Ccndbp1 Cyclin-D1-binding protein 1, Rattus norvegicus

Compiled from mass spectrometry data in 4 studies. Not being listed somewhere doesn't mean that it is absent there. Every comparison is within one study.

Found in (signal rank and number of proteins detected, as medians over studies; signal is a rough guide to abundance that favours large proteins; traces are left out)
  INS-1E cells | no. 3600 of 10000 (1 study)
  hippocampus | no. 3900 of 5600 (1 study)

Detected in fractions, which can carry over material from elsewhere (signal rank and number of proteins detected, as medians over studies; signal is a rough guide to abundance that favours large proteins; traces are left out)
  INS-1E cells, cytoplasm | no. 1800 of 6800 (1 study)

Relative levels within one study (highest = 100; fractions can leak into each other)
  fractions of INS-1E cells: cytoplasm 100, whole 35

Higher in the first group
  angiotumoroids of primary rat breast tumor cells co-cultured with adipose-derived microvascular fragments in low-attachment culture vs spheroids of rat adipose-derived microvascular fragments grown in low-attachment culture | angiotumoroid (tumor cells plus microvascular fragments) vs microvascular fragment spheroid | 2-fold (n=4)
  membrane-enriched fraction of rat L6 myoblast cell line differentiated into myotubes | 3 days of differentiation vs undifferentiated myoblasts | 1.4-fold (n=3)
  membrane-enriched fraction of rat L6 myoblast cell line differentiated into myotubes | 7-day myotubes vs undifferentiated myoblasts | 1.5-fold (n=3)

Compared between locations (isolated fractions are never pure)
  Rattus norvegicus INS-1E cells | cytoplasm vs total lysate | 2.1-fold higher (n=3)
  Rattus norvegicus INS-1E cells | membrane fraction vs total lysate | quantified only in total (n=3)